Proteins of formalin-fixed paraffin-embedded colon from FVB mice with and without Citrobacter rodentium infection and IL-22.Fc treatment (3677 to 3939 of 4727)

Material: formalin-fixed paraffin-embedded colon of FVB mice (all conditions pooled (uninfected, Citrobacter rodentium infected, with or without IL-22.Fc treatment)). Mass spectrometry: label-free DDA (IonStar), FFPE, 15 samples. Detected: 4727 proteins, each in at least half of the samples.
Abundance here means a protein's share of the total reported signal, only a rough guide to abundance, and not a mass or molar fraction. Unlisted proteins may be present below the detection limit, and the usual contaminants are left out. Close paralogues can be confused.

3677. Camsap3 Calmodulin-regulated spectrin-associated protein 3 [Q80VC9]: 6.6 ppm
3678. Tnfaip8 Tumor necrosis factor alpha-induced protein 8 [Q921Z5]: 6.6 ppm
3679. Plpp1 Phospholipid phosphatase 1 [Q61469]: 6.6 ppm
3680. Nrp1 Neuropilin-1 [P97333]: 6.6 ppm
3681. Chia Acidic mammalian chitinase [Q91XA9]: 6.6 ppm
3682. Rbm4 RNA-binding protein 4 [Q8C7Q4]: 6.6 ppm
3683. Fkbp10 Peptidyl-prolyl cis-trans isomerase FKBP10 [Q61576]: 6.6 ppm
3684. Wrnip1 ATPase WRNIP1 [Q91XU0]: 6.6 ppm
3685. Grwd1 Glutamate-rich WD repeat-containing protein 1 [Q810D6]: 6.6 ppm
3686. Rab31 Ras-related protein Rab-31 [Q921E2]: 6.6 ppm
3687. Abhd11 sn-1-specific diacylglycerol lipase ABHD11 [Q8K4F5]: 6.6 ppm
3688. Chchd4 Mitochondrial intermembrane space import and assembly protein 40 [Q8VEA4]: 6.6 ppm
3689. Rp2 Protein XRP2 [Q9EPK2]: 6.6 ppm
3690. Gna14 Guanine nucleotide-binding protein subunit alpha-14 [P30677]: 6.6 ppm
3691. Utp6 U3 small nucleolar RNA-associated protein 6 homolog [Q8VCY6]: 6.6 ppm
3692. Tmem201 Transmembrane protein 201 [A2A8U2]: 6.6 ppm
3693. Avl9 Late secretory pathway protein AVL9 homolog [Q80U56]: 6.5 ppm
3694. Cybc1 Cytochrome b-245 chaperone 1 [Q3TYS2]: 6.5 ppm
3695. Atp8a1 Phospholipid-transporting ATPase IA [P70704]: 6.5 ppm
3696. Mepce 7SK snRNA methylphosphate capping enzyme [Q8K3A9]: 6.5 ppm
3697. Uqcc1 Ubiquinol-cytochrome c reductase complex assembly factor 1 [Q9CWU6]: 6.5 ppm
3698. Mrpl35 Large ribosomal subunit protein bL35m [Q9CQL6]: 6.5 ppm
3699. Taf10 Transcription initiation factor TFIID subunit 10 [Q8K0H5]: 6.5 ppm
3700. Tbcc Tubulin-specific chaperone C [Q8VCN9]: 6.5 ppm
3701. Dock8 Dedicator of cytokinesis protein 8 [Q8C147]: 6.5 ppm
3702. Muc13 Mucin-13 [P19467]: 6.5 ppm
3703. Ints4 Integrator complex subunit 4 [Q8CIM8]: 6.5 ppm
3704. Epn1 Epsin-1 [Q80VP1]: 6.5 ppm
3705. Cyp2d10 Cytochrome P450 2D10 [P24456]: 6.5 ppm
3706. Anapc1 Anaphase-promoting complex subunit 1 [P53995]: 6.4 ppm
3707. Slc9a1 Sodium/hydrogen exchanger 1 [Q61165]: 6.4 ppm
3708. Smarcd3 SWI/SNF-related matrix-associated actin-dependent regulator of chromatin subfamily D member 3 [Q6P9Z1]: 6.4 ppm
3709. Afg3l1 Mitochondrial inner membrane m-AAA protease component AFG3L1 [Q920A7]: 6.4 ppm
3710. Crtap Cartilage-associated protein [Q9CYD3]: 6.4 ppm
3711. Utp14a U3 small nucleolar RNA-associated protein 14 homolog A [Q640M1]: 6.4 ppm
3712. Cyp4f14 Leukotriene-B4 omega-hydroxylase 3 [Q9EP75]: 6.4 ppm
3713. Fnbp1l Formin-binding protein 1-like [Q8K012]: 6.4 ppm
3714. Aup1 Lipid droplet-regulating VLDL assembly factor AUP1 [P70295]: 6.4 ppm
3715. Msi2 RNA-binding protein Musashi homolog 2 [Q920Q6]: 6.4 ppm
3716. Riox2 Ribosomal oxygenase 2 [Q8CD15]: 6.4 ppm
3717. Mettl1 tRNA (guanine-N(7)-)-methyltransferase [Q9Z120]: 6.4 ppm
3718. Supv3l1 ATP-dependent RNA helicase SUPV3L1, mitochondrial [Q80YD1]: 6.4 ppm
3719. Slc4a2 Anion exchange protein 2 [P13808]: 6.4 ppm
3720. Hoxb13 Homeobox protein Hox-B13 [P70321]: 6.4 ppm
3721. Mb Myoglobin [P04247]: 6.4 ppm
3722. Sgpl1 Sphingosine-1-phosphate lyase 1 [Q8R0X7]: 6.3 ppm
3723. Dbr1 Lariat debranching enzyme [Q923B1]: 6.3 ppm
3724. Cdk5 Cyclin-dependent kinase 5 [P49615]: 6.3 ppm
3725. Pld4 5'-3' exonuclease PLD4 [Q8BG07]: 6.3 ppm
3726. Timmdc1 Complex I assembly factor TIMMDC1, mitochondrial [Q8BUY5]: 6.3 ppm
3727. Mrpl53 Large ribosomal subunit protein mL53 [Q9D1H8]: 6.3 ppm
3728. Ppp2r5a Serine/threonine-protein phosphatase 2A 56 kDa regulatory subunit alpha isoform [Q6PD03]: 6.3 ppm
3729. Gtf2b Transcription initiation factor IIB [P62915]: 6.3 ppm
3730. Mpp1 55 kDa erythrocyte membrane protein [P70290]: 6.3 ppm
3731. Tiprl TIP41-like protein [Q8BH58]: 6.3 ppm
3732. Phactr4 Phosphatase and actin regulator 4 [Q501J7]: 6.3 ppm
3733. Dhodh Dihydroorotate dehydrogenase (quinone), mitochondrial [O35435]: 6.3 ppm
3734. Defa8 Alpha-defensin 8 [P50706]: 6.3 ppm
3735. Ncf4 Neutrophil cytosol factor 4 [P97369]: 6.3 ppm
3736. Mprip Myosin phosphatase Rho-interacting protein [P97434]: 6.3 ppm
3737. Rbm7 RNA-binding protein 7 [Q9CQT2]: 6.3 ppm
3738. Ppp2r5e Serine/threonine-protein phosphatase 2A 56 kDa regulatory subunit epsilon isoform [Q61151]: 6.2 ppm
3739. Pde4dip Myomegalin [Q80YT7]: 6.2 ppm
3740. Slc6a14 Sodium- and chloride-dependent neutral and basic amino acid transporter B(0+) [Q9JMA9]: 6.2 ppm
3741. Gdpgp1 GDP-D-glucose phosphorylase 1 [Q3TLS3]: 6.2 ppm
3742. Asph Aspartyl/asparaginyl beta-hydroxylase [Q8BSY0]: 6.2 ppm
3743. Sh3bp1 SH3 domain-binding protein 1 [P55194]: 6.2 ppm
3744. Dcaf5 DDB1- and CUL4-associated factor 5 [Q80T85]: 6.2 ppm
3745. Nin Ninein [Q61043]: 6.2 ppm
3746. Ltbp1 Latent-transforming growth factor beta-binding protein 1 [Q8CG19]: 6.2 ppm
3747. Tbc1d13 TBC1 domain family member 13 [Q8R3D1]: 6.2 ppm
3748. Daglb Diacylglycerol lipase-beta [Q91WC9]: 6.2 ppm
3749. Macrod1 ADP-ribose glycohydrolase MACROD1 [Q922B1]: 6.2 ppm
3750. Tvp23b Golgi apparatus membrane protein TVP23 homolog B [Q9D8T4]: 6.2 ppm
3751. Prkaa2 5'-AMP-activated protein kinase catalytic subunit alpha-2 [Q8BRK8]: 6.2 ppm
3752. Plekha1 Pleckstrin homology domain-containing family A member 1 [Q8BUL6]: 6.2 ppm
3753. Lyplal1 Lysophospholipase-like protein 1 [Q3UFF7]: 6.2 ppm
3754. Pawr PRKC apoptosis WT1 regulator protein [Q925B0]: 6.2 ppm
3755. Larp4 La-related protein 4 [Q8BWW4]: 6.2 ppm
3756. Ehmt1 Histone-lysine N-methyltransferase EHMT1 [Q5DW34]: 6.1 ppm
3757. Slc26a2 Sulfate transporter [Q62273]: 6.1 ppm
3758. C4bpa C4b-binding protein [P08607]: 6.1 ppm
3759. Znrd2 Protein ZNRD2 [P56873]: 6.1 ppm
3760. Cldn7 Claudin-7 [Q9Z261]: 6.1 ppm
3761. Msto1 Protein misato homolog 1 [Q2YDW2]: 6.1 ppm
3762. Cog6 Conserved oligomeric Golgi complex subunit 6 [Q8R3I3]: 6.1 ppm
3763. Atg3 Ubiquitin-like-conjugating enzyme ATG3 [Q9CPX6]: 6.1 ppm
3764. Kif7 Kinesin-like protein KIF7 [B7ZNG0]: 6.1 ppm
3765. Suz12 Polycomb protein Suz12 [Q80U70]: 6.1 ppm
3766. Map1s Microtubule-associated protein 1S [Q8C052]: 6.1 ppm
3767. Gdpd1 Lysophospholipase D GDPD1 [Q9CRY7]: 6.1 ppm
3768. Ccdc9 Coiled-coil domain-containing protein 9 [Q8VC31]: 6.1 ppm
3769. Gucy1b1 Guanylate cyclase soluble subunit beta-1 [O54865]: 6.1 ppm
3770. Elmo3 Engulfment and cell motility protein 3 [Q8BYZ7]: 6.1 ppm
3771. Eloa Elongin-A [Q8CB77]: 6.1 ppm
3772. Kyat1 Kynurenine--oxoglutarate transaminase 1 [Q8BTY1]: 6.1 ppm
3773. Pcolce Procollagen C-endopeptidase enhancer 1 [Q61398]: 6 ppm
3774. Arhgap45 Rho GTPase-activating protein 45 [Q3TBD2]: 6 ppm
3775. Anapc5 Anaphase-promoting complex subunit 5 [Q8BTZ4]: 6 ppm
3776. Washc1 WASH complex subunit 1 [Q8VDD8]: 6 ppm
3777. Plpp2 Phospholipid phosphatase 2 [Q9DAX2]: 6 ppm
3778. Chd2 Chromodomain-helicase-DNA-binding protein 2 [E9PZM4]: 6 ppm
3779. Zzef1 Zinc finger ZZ-type and EF-hand domain-containing protein 1 [Q5SSH7]: 6 ppm
3780. Ikbkb Inhibitor of nuclear factor kappa-B kinase subunit beta [O88351]: 6 ppm
3781. Plekha7 Pleckstrin homology domain-containing family A member 7 [Q3UIL6]: 6 ppm
3782. Bckdha 2-oxoisovalerate dehydrogenase subunit alpha, mitochondrial [P50136]: 6 ppm
3783. Nle1 Notchless protein homolog 1 [Q8VEJ4]: 6 ppm
3784. Commd4 COMM domain-containing protein 4 [Q9CQ02]: 6 ppm
3785. RO60 RNA-binding protein Ro60 [O08848]: 6 ppm
3786. Ppil2 RING-type E3 ubiquitin-protein ligase PPIL2 [Q9D787]: 6 ppm
3787. Rab43 Ras-related protein Rab-43 [Q8CG50]: 6 ppm
3788. Spag9 C-Jun-amino-terminal kinase-interacting protein 4 [Q58A65]: 6 ppm
3789. Cdk6 Cyclin-dependent kinase 6 [Q64261]: 6 ppm
3790. Tle2 Transducin-like enhancer protein 2 [Q9WVB2]: 6 ppm
3791. Rhot2 Mitochondrial Rho GTPase 2 [Q8JZN7]: 6 ppm
3792. Rnf114 E3 ubiquitin-protein ligase RNF114 [Q9ET26]: 6 ppm
3793. Ubqln1 Ubiquilin-1 [Q8R317]: 6 ppm
3794. Trmt1l tRNA (guanine(27)-N(2))-dimethyltransferase [A2RSY6]: 6 ppm
3795. Plcg2 1-phosphatidylinositol 4,5-bisphosphate phosphodiesterase gamma-2 [Q8CIH5]: 5.9 ppm
3796. Psme3ip1 PSME3-interacting protein [Q91WE2]: 5.9 ppm
3797. Ipo8 Importin-8 [Q7TMY7]: 5.9 ppm
3798. Skp1 S-phase kinase-associated protein 1 [Q9WTX5]: 5.9 ppm
3799. Dpysl5 Dihydropyrimidinase-related protein 5 [Q9EQF6]: 5.9 ppm
3800. Ppil4 Peptidyl-prolyl cis-trans isomerase-like 4 [Q9CXG3]: 5.9 ppm
3801. Vps33b Vacuolar protein sorting-associated protein 33B [P59016]: 5.9 ppm
3802. Rgs10 Regulator of G-protein signaling 10 [Q9CQE5]: 5.9 ppm
3803. Wnk4 Serine/threonine-protein kinase WNK4 [Q80UE6]: 5.9 ppm
3804. Dlg2 Disks large homolog 2 [Q91XM9]: 5.9 ppm
3805. Mlycd Malonyl-CoA decarboxylase, mitochondrial [Q99J39]: 5.9 ppm
3806. Arg2 Arginase-2, mitochondrial [O08691]: 5.9 ppm
3807. Phkg2 Phosphorylase b kinase gamma catalytic chain, liver/testis isoform [Q9DB30]: 5.9 ppm
3808. Ak4 Adenylate kinase 4, mitochondrial [Q9WUR9]: 5.9 ppm
3809. Mcpt1 Mast cell protease 1 [P11034]: 5.9 ppm
3810. Mboat1 Membrane-bound glycerophospholipid O-acyltransferase 1 [Q8BH98]: 5.9 ppm
3811. Pam Peptidyl-glycine alpha-amidating monooxygenase [P97467]: 5.8 ppm
3812. Rngtt mRNA-capping enzyme [O55236]: 5.8 ppm
3813. Ado 2-aminoethanethiol dioxygenase [Q6PDY2]: 5.8 ppm
3814. Gaa Lysosomal alpha-glucosidase [P70699]: 5.8 ppm
3815. Uprt Uracil phosphoribosyltransferase homolog [B1AVZ0]: 5.8 ppm
3816. Arl1 ADP-ribosylation factor-like protein 1 [P61211]: 5.8 ppm
3817. Stk38l Serine/threonine-protein kinase 38-like [Q7TSE6]: 5.8 ppm
3818. Chl1 Neural cell adhesion molecule L1-like protein [P70232]: 5.8 ppm
3819. Rab13 Ras-related protein Rab-13 [Q9DD03]: 5.8 ppm
3820. Ndufa11 NADH dehydrogenase [ubiquinone] 1 alpha subcomplex subunit 11 [Q9D8B4]: 5.8 ppm
3821. Dolpp1 Dolichyldiphosphatase 1 [Q9JMF7]: 5.8 ppm
3822. Ankrd44 Serine/threonine-protein phosphatase 6 regulatory ankyrin repeat subunit B [B2RXR6]: 5.8 ppm
3823. Camp Cathelicidin antimicrobial peptide [P51437]: 5.8 ppm
3824. Mmp9 Matrix metalloproteinase-9 [P41245]: 5.8 ppm
3825. Dock11 Dedicator of cytokinesis protein 11 [A2AF47]: 5.8 ppm
3826. Ankmy2 Ankyrin repeat and MYND domain-containing protein 2 [Q3TPE9]: 5.8 ppm
3827. Nexn Nexilin [Q7TPW1]: 5.8 ppm
3828. Utp11 Probable U3 small nucleolar RNA-associated protein 11 [Q9CZJ1]: 5.8 ppm
3829. Tm7sf2 Delta(14)-sterol reductase TM7SF2 [Q71KT5]: 5.7 ppm
3830. Ern2 Serine/threonine-protein kinase/endoribonuclease IRE2 [Q9Z2E3]: 5.7 ppm
3831. Nras GTPase NRas [P08556]: 5.7 ppm
3832. B2m Beta-2-microglobulin [P01887]: 5.7 ppm
3833. Hck Tyrosine-protein kinase HCK [P08103]: 5.7 ppm
3834. Isg20 Interferon-stimulated gene 20 kDa protein [Q9JL16]: 5.7 ppm
3835. H2-DMa Class II histocompatibility antigen, M alpha chain [P28078]: 5.7 ppm
3836. Exosc7 Exosome complex exonuclease RRP42 [Q9D0M0]: 5.7 ppm
3837. Hpf1 Histone PARylation factor 1 [Q8CFE2]: 5.7 ppm
3838. Cog4 Conserved oligomeric Golgi complex subunit 4 [Q8R1U1]: 5.7 ppm
3839. Hs2st1 Heparan sulfate 2-O-sulfotransferase 1 [Q8R3H7]: 5.7 ppm
3840. Sphk2 Sphingosine kinase 2 [Q9JIA7]: 5.7 ppm
3841. Man2b2 Epididymis-specific alpha-mannosidase [O54782]: 5.7 ppm
3842. Synpo Synaptopodin [Q8CC35]: 5.7 ppm
3843. Slc35c1 GDP-fucose transporter 1 [Q8BLX4]: 5.7 ppm
3844. Crot Peroxisomal carnitine O-octanoyltransferase [Q9DC50]: 5.7 ppm
3845. Nat2 Arylamine N-acetyltransferase 2 [P50295]: 5.6 ppm
3846. Wiz Protein Wiz [O88286]: 5.6 ppm
3847. Grk6 G protein-coupled receptor kinase 6 [O70293]: 5.6 ppm
3848. Retsat All-trans-retinol 13,14-reductase [Q64FW2]: 5.6 ppm
3849. Ccl6 C-C motif chemokine 6 [P27784]: 5.6 ppm
3850. Tmem30b Cell cycle control protein 50B [Q8BHG3]: 5.6 ppm
3851. Ncor1 Nuclear receptor corepressor 1 [Q60974]: 5.6 ppm
3852. Coq8b Atypical kinase COQ8B, mitochondrial [Q566J8]: 5.6 ppm
3853. Ptpa Serine/threonine-protein phosphatase 2A activator [P58389]: 5.6 ppm
3854. Zwilch Protein zwilch homolog [Q8R060]: 5.6 ppm
3855. Crebbp Histone lysine acetyltransferase CREBBP [P45481]: 5.6 ppm
3856. Dph5 Diphthine methyl ester synthase [Q9CWQ0]: 5.6 ppm
3857. Mrps15 Small ribosomal subunit protein uS15m [Q9DC71]: 5.6 ppm
3858. Fadd FAS-associated death domain protein [Q61160]: 5.6 ppm
3859. Golga7 Golgin subfamily A member 7 [Q91W53]: 5.6 ppm
3860. Anks1a Ankyrin repeat and SAM domain-containing protein 1A [P59672]: 5.6 ppm
3861. Col1a2 Collagen alpha-2(I) chain [Q01149]: 5.6 ppm
3862. Dars2 Aspartate--tRNA ligase, mitochondrial [Q8BIP0]: 5.6 ppm
3863. Abcb4 Phosphatidylcholine translocator ABCB4 [P21440]: 5.6 ppm
3864. Iba57 Iron-sulfur cluster assembly factor IBA57, mitochondrial [Q8CAK1]: 5.6 ppm
3865. P3h1 Prolyl 3-hydroxylase 1 [Q3V1T4]: 5.6 ppm
3866. Tmem126a Transmembrane protein 126A [Q9D8Y1]: 5.5 ppm
3867. Pdp1 [Pyruvate dehydrogenase [acetyl-transferring]]-phosphatase 1, mitochondrial [Q3UV70]: 5.5 ppm
3868. Prkci Protein kinase C iota type [Q62074]: 5.5 ppm
3869. Prxl2b Prostamide/prostaglandin F synthase [Q9DB60]: 5.5 ppm
3870. Cth Cystathionine gamma-lyase [Q8VCN5]: 5.5 ppm
3871. Mrps31 Small ribosomal subunit protein mS31 [Q61733]: 5.5 ppm
3872. Capn9 Calpain-9 [Q9D805]: 5.5 ppm
3873. Dctn6 Dynactin subunit 6 [Q9WUB4]: 5.5 ppm
3874. Gatd1 Glutamine amidotransferase-like class 1 domain-containing protein 1 [Q8BFQ8]: 5.5 ppm
3875. Map1a Microtubule-associated protein 1A [Q9QYR6]: 5.5 ppm
3876. Wdr4 tRNA (guanine-N(7)-)-methyltransferase non-catalytic subunit WDR4 [Q9EP82]: 5.5 ppm
3877. Chd1 Chromodomain-helicase-DNA-binding protein 1 [P40201]: 5.5 ppm
3878. Mrps9 Small ribosomal subunit protein uS9m [Q9D7N3]: 5.5 ppm
3879. Afg1l AFG1-like ATPase [Q3V384]: 5.5 ppm
3880. Ppp1r9b Neurabin-2 [Q6R891]: 5.5 ppm
3881. Smad2 Mothers against decapentaplegic homolog 2 [Q62432]: 5.5 ppm
3882. Plac8 Placenta-specific gene 8 protein [Q9JI48]: 5.5 ppm
3883. Elp2 Elongator complex protein 2 [Q91WG4]: 5.5 ppm
3884. Engase Cytosolic endo-beta-N-acetylglucosaminidase [Q8BX80]: 5.5 ppm
3885. Bag2 BAG family molecular chaperone regulator 2 [Q91YN9]: 5.5 ppm
3886. Thoc3 THO complex subunit 3 [Q8VE80]: 5.5 ppm
3887. Nutf2 Nuclear transport factor 2 [P61971]: 5.5 ppm
3888. Naaa N-acylethanolamine-hydrolyzing acid amidase [Q9D7V9]: 5.5 ppm
3889. Kiaa2013 Uncharacterized protein KIAA2013 [Q91X21]: 5.5 ppm
3890. Sowahc Ankyrin repeat domain-containing protein SOWAHC [Q8C0J6]: 5.4 ppm
3891. Plin1 Perilipin-1 [Q8CGN5]: 5.4 ppm
3892. Steap4 Metalloreductase STEAP4 [Q923B6]: 5.4 ppm
3893. Znf512 Zinc finger protein 512 [Q69Z99]: 5.4 ppm
3894. Tor1b Torsin-1B [Q9ER41]: 5.4 ppm
3895. Agpat4 1-acyl-sn-glycerol-3-phosphate acyltransferase delta [Q8K4X7]: 5.4 ppm
3896. Lzic Protein LZIC [Q8K3C3]: 5.4 ppm
3897. Ovca2 Esterase OVCA2 [Q9D7E3]: 5.4 ppm
3898. Nae1 NEDD8-activating enzyme E1 regulatory subunit [Q8VBW6]: 5.4 ppm
3899. Nop10 H/ACA ribonucleoprotein complex subunit 3 [Q9CQS2]: 5.4 ppm
3900. Emilin2 EMILIN-2 [Q8K482]: 5.4 ppm
3901. Ltn1 E3 ubiquitin-protein ligase listerin [Q6A009]: 5.4 ppm
3902. Adnp Activity-dependent neuroprotector homeobox protein [Q9Z103]: 5.4 ppm
3903. Ifi202 Interferon-activable protein 202 [Q9R002]: 5.4 ppm
3904. Vamp7 Vesicle-associated membrane protein 7 [P70280]: 5.4 ppm
3905. Chst4 Carbohydrate sulfotransferase 4 [Q9R1I1]: 5.4 ppm
3906. Ei24 Etoposide-induced protein 2.4 [Q61070]: 5.4 ppm
3907. Mcee Methylmalonyl-CoA epimerase, mitochondrial [Q9D1I5]: 5.3 ppm
3908. Qki KH domain-containing RNA-binding protein QKI [Q9QYS9]: 5.3 ppm
3909. Dcaf1 DDB1- and CUL4-associated factor 1 [Q80TR8]: 5.3 ppm
3910. Spg21 Maspardin [Q9CQC8]: 5.3 ppm
3911. Ubr1 E3 ubiquitin-protein ligase UBR1 [O70481]: 5.3 ppm
3912. Kng1 Kininogen-1 [O08677]: 5.3 ppm
3913. Mbnl3 Muscleblind-like protein 3 [Q8R003]: 5.3 ppm
3914. Chd9 Chromodomain-helicase-DNA-binding protein 9 [Q8BYH8]: 5.3 ppm
3915. Dock9 Dedicator of cytokinesis protein 9 [Q8BIK4]: 5.3 ppm
3916. Trmt10c tRNA methyltransferase 10 homolog C [Q3UFY8]: 5.3 ppm
3917. Enoph1 Enolase-phosphatase E1 [Q8BGB7]: 5.3 ppm
3918. Ndufaf2 NADH dehydrogenase [ubiquinone] 1 alpha subcomplex assembly factor 2 [Q59J78]: 5.3 ppm
3919. Crisp3 Cysteine-rich secretory protein 3 [Q03402]: 5.3 ppm
3920. Vps16 Vacuolar protein sorting-associated protein 16 homolog [Q920Q4]: 5.3 ppm
3921. Nop9 Nucleolar protein 9 [Q8BMC4]: 5.3 ppm
3922. Nfix Nuclear factor 1 X-type [P70257]: 5.3 ppm
3923. Tbc1d23 TBC1 domain family member 23 [Q8K0F1]: 5.3 ppm
3924. Serpind1 Heparin cofactor 2 [P49182]: 5.2 ppm
3925. Smad5 Mothers against decapentaplegic homolog 5 [P97454]: 5.2 ppm
3926. Qpctl Glutaminyl-peptide cyclotransferase-like protein [Q8BH73]: 5.2 ppm
3927. Tssc4 U5 small nuclear ribonucleoprotein TSSC4 [Q9JHE7]: 5.2 ppm
3928. Atp9a Probable phospholipid-transporting ATPase IIA [O70228]: 5.2 ppm
3929. Ctr9 RNA polymerase-associated protein CTR9 homolog [Q62018]: 5.2 ppm
3930. Baz1a Bromodomain adjacent to zinc finger domain protein 1A [O88379]: 5.2 ppm
3931. Serpinf1 Pigment epithelium-derived factor [P97298]: 5.2 ppm
3932. Baiap2 BAR/IMD domain-containing adapter protein 2 [Q8BKX1]: 5.2 ppm
3933. Entpd5 Ectonucleoside triphosphate diphosphohydrolase 5 [Q9WUZ9]: 5.2 ppm
3934. Mid1 E3 ubiquitin-protein ligase Midline-1 [O70583]: 5.2 ppm
3935. Adgre5 Adhesion G protein-coupled receptor E5 [Q9Z0M6]: 5.2 ppm
3936. Rab9a Ras-related protein Rab-9A [Q9R0M6]: 5.2 ppm
3937. Fam118b Protein FAM118B [Q8C569]: 5.2 ppm
3938. Ppp1r2 Protein phosphatase inhibitor 2 [Q9DCL8]: 5.2 ppm
3939. Cnnm2 Metal transporter CNNM2 [Q3TWN3]: 5.2 ppm